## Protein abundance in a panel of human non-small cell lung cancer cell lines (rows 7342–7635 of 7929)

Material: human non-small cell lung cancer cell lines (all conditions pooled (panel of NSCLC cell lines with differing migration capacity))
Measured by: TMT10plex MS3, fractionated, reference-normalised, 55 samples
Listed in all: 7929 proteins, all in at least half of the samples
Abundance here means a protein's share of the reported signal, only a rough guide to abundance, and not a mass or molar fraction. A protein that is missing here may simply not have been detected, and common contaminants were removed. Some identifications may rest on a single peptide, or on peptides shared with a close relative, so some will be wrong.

symbol	amount (ppm)	detected_in
SUV39H2	0.76	48/55
CAMLG	0.76	47/55
ERCC6	0.76	55/55
RAB20	0.76	31/55
KIAA2013	0.76	55/55
SFMBT1	0.75	47/55
DGKQ	0.75	55/55
COMTD1	0.75	32/55
SDCCAG8	0.75	55/55
TUBE1	0.74	47/55
PPP1R35	0.74	32/55
NOS1AP	0.74	31/55
SCAPER	0.74	31/55
MYO15B	0.73	39/55
PPM1D	0.73	47/55
RNF5	0.73	31/55
SH3BP5	0.73	55/55
SPTLC3	0.73	39/55
RUSC2	0.73	40/55
TENT5A	0.72	39/55
MYSM1	0.72	31/55
HSPA12B	0.72	47/55
CAPN15	0.72	55/55
LIN37	0.72	55/55
TEX30	0.72	31/55
C9orf72	0.72	47/55
MON1A	0.72	47/55
XIRP2	0.72	31/55
MSL3	0.72	39/55
GPATCH2	0.72	31/55
SFT2D3	0.71	55/55
CXXC5	0.71	39/55
LTBP2	0.7	47/55
STK32C	0.7	46/55
SCD	0.7	39/55
CBLC	0.7	39/55
EYA3	0.7	39/55
STK17B	0.7	31/55
PADI2	0.69	31/55
ASH1L	0.69	47/55
DMWD	0.69	55/55
KLK6	0.69	39/55
PIGG	0.69	32/55
TIRAP	0.69	55/55
TBC1D8	0.69	40/55
RBBP8	0.68	32/55
TAF1D	0.68	32/55
CEP63	0.68	39/55
TFPT	0.68	32/55
CA8	0.68	51/55
R3HDM4	0.68	32/55
MATN2	0.68	52/55
CYBRD1	0.68	30/55
WDR25	0.68	48/55
DDR1	0.68	55/55
PKP1	0.68	39/55
LPIN2	0.67	32/55
TROAP	0.67	48/55
FGFR2	0.67	32/55
TEN1	0.67	47/55
FIZ1	0.67	39/55
MINDY4	0.67	47/55
STARD13	0.67	31/55
GPR142	0.67	45/55
SVBP	0.67	31/55
SPRED1	0.67	31/55
ANKRD12	0.66	40/55
ZFYVE26	0.66	32/55
SGMS1	0.66	32/55
KIF7	0.66	39/55
NAT1	0.66	40/55
MFAP2	0.66	38/55
FBXL6	0.66	32/55
AKAP7	0.66	52/55
KAT6B	0.66	47/55
ST3GAL2	0.66	47/55
TTC31	0.66	39/55
KATNIP	0.66	47/55
PDCD7	0.66	55/55
MAN2A2	0.66	39/55
CCHCR1	0.66	47/55
ADARB1	0.65	47/55
TMEM120A	0.65	55/55
DENND3	0.65	55/55
PSTPIP2	0.65	30/55
LRP6	0.65	39/55
NFIL3	0.65	31/55
TTL	0.65	55/55
COL17A1	0.65	31/55
PLP2	0.65	55/55
TFDP2	0.65	55/55
STMN3	0.64	39/55
ENTPD6	0.64	55/55
POMGNT2	0.64	39/55
MED11	0.63	31/55
MAPK11	0.63	32/55
ZNF652	0.63	55/55
DEPDC5	0.63	47/55
TPST1	0.63	39/55
MISP3	0.63	47/55
POLR3H	0.63	32/55
WASH6P	0.63	51/55
ARL4C	0.62	30/55
CEBPD	0.62	55/55
CES2	0.62	47/55
CDC25B	0.62	48/55
S100PBP	0.62	31/55
RAB11FIP3	0.62	55/55
PHLPP1	0.62	55/55
FBN2	0.62	31/55
RASAL1	0.62	31/55
ATF6	0.62	47/55
SERPINA3	0.62	39/55
OTUB2	0.61	38/55
SSX2IP	0.61	55/55
TSTD2	0.61	32/55
FSIP2	0.61	48/55
HECW1	0.61	40/55
SPP1	0.61	44/55
ZC3H10	0.61	47/55
RASSF2	0.6	32/55
FAM161A	0.6	55/55
ZCCHC2	0.6	40/55
NEK1	0.6	47/55
TNK2	0.6	31/55
RARB	0.6	31/55
THAP4	0.6	46/55
ATF3	0.6	32/55
MEST	0.6	31/55
LONRF2	0.59	32/55
BCORL1	0.59	31/55
ZBED6	0.59	32/55
MAGEA1	0.59	38/55
DEPDC1	0.59	31/55
ADGRG2	0.59	46/55
DGCR6	0.59	39/55
RER1	0.59	48/55
GRAMD1A	0.59	55/55
AFAP1L1	0.59	54/55
SIX5	0.58	31/55
WHAMM	0.58	39/55
ZMAT3	0.58	47/55
FGGY	0.58	39/55
EPN3	0.58	55/55
NAPEPLD	0.58	47/55
WNT5A	0.58	32/55
TXNDC11	0.58	47/55
ITPR1	0.58	31/55
RIMKLB	0.58	47/55
OTUD5	0.58	55/55
FBH1	0.58	55/55
SSBP2	0.57	55/55
TBC1D9	0.57	47/55
CDT1	0.57	31/55
ADAMTSL4	0.57	47/55
CAPRIN2	0.57	47/55
SLC5A3	0.57	32/55
TNS2	0.57	31/55
HBP1	0.57	47/55
KIF5C	0.57	39/55
GAS2L3	0.57	32/55
ETV6	0.56	31/55
PTPRG	0.56	31/55
TGFBR3	0.56	47/55
RECK	0.56	38/55
FBXL12	0.56	48/55
NR4A3	0.56	54/55
CAND2	0.56	39/55
ALOX5	0.56	39/55
ZNF526	0.56	39/55
EXT1	0.56	40/55
KMT5B	0.56	31/55
SNAP25	0.55	38/55
NUDT10	0.55	32/55
TBC1D14	0.55	48/55
ANGEL1	0.55	55/55
IMMP2L	0.54	31/55
TIAM1	0.54	39/55
ARMC5	0.54	47/55
PKIB	0.54	31/55
ADGRF5	0.54	30/55
PROM2	0.54	39/55
ADNP2	0.54	39/55
GCNT3	0.54	37/55
CCDC85B	0.54	55/55
MSL1	0.54	55/55
KIF21B	0.53	47/55
SKI	0.53	55/55
FAM200C	0.53	40/55
ZNF608	0.53	32/55
IFT88	0.53	39/55
KIF18A	0.53	31/55
JADE2	0.53	55/55
TRAF3IP2	0.53	47/55
FURIN	0.52	31/55
GZF1	0.52	47/55
PLXND1	0.52	39/55
ZNF655	0.52	39/55
MAPKBP1	0.52	32/55
USP6NL	0.52	31/55
UBOX5	0.52	31/55
CABLES1	0.52	39/55
ARVCF	0.52	39/55
SIPA1L2	0.51	39/55
CDKN1B	0.51	47/55
ENPP1	0.51	32/55
ZBED4	0.51	40/55
INO80D	0.51	32/55
PIAS3	0.51	39/55
NUDT22	0.51	55/55
NR2F1	0.51	55/55
NOCT	0.51	31/55
CRACD	0.51	55/55
ARHGEF26	0.51	31/55
TRIM59	0.51	40/55
AP5B1	0.51	54/55
TRAK2	0.51	47/55
AMPD3	0.5	31/55
ANKS3	0.5	55/55
RASSF5	0.5	39/55
TMEM165	0.5	32/55
ETV4	0.5	48/55
ZDBF2	0.5	39/55
PLEKHH3	0.5	55/55
N4BP3	0.5	38/55
PARL	0.5	39/55
FYB1	0.49	39/55
CSNK1G1	0.49	55/55
NRG1	0.49	40/55
CENPI	0.48	47/55
NPRL2	0.48	32/55
SLC25A33	0.48	40/55
SYBU	0.48	40/55
GRIP1	0.48	32/55
GATA6	0.48	31/55
CLMP	0.48	47/55
ALS2CL	0.48	39/55
DKK3	0.47	46/55
PTPRU	0.47	32/55
NET1	0.47	47/55
DENND2B	0.47	32/55
ZRANB3	0.47	40/55
SLC30A7	0.47	47/55
SMOX	0.47	38/55
CKM	0.47	46/55
KDM6B	0.47	39/55
LRP5	0.47	39/55
PTDSS2	0.47	55/55
CD14	0.47	51/55
KDM2B	0.46	40/55
PKD2	0.46	37/55
PPP1R14B	0.46	54/55
DOK1	0.46	32/55
MARCHF5	0.46	55/55
CRACR2B	0.46	31/55
HEG1	0.46	32/55
TPK1	0.46	31/55
STRA6	0.46	31/55
PLPP3	0.45	55/55
KIF18B	0.45	39/55
MLXIP	0.45	39/55
PACC1	0.45	48/55
MEIOC	0.45	39/55
CSAD	0.45	39/55
WIPF3	0.45	39/55
PPP1R3F	0.45	47/55
BDP1	0.45	47/55
YJU2B	0.45	39/55
CBFA2T2	0.44	55/55
NSUN3	0.44	55/55
MBD6	0.44	31/55
CSPG4	0.44	31/55
KBTBD7	0.44	47/55
TRMT2B	0.44	32/55
MACO1	0.44	39/55
CGNL1	0.44	30/55
TMEM14C	0.44	54/55
TWNK	0.43	55/55
RIC1	0.43	47/55
LRRC28	0.43	39/55
AIRIM	0.43	39/55
SLX4	0.43	47/55
VLDLR	0.43	39/55
PANX1	0.43	31/55
GPAT3	0.43	32/55
ADGRD1	0.42	30/55
EID2	0.42	32/55
METTL8	0.42	39/55
HACE1	0.42	39/55
ECHDC2	0.42	55/55
EIF1AY	0.42	36/55
MEX3A	0.42	55/55
IPMK	0.42	47/55
MSMO1	0.42	31/55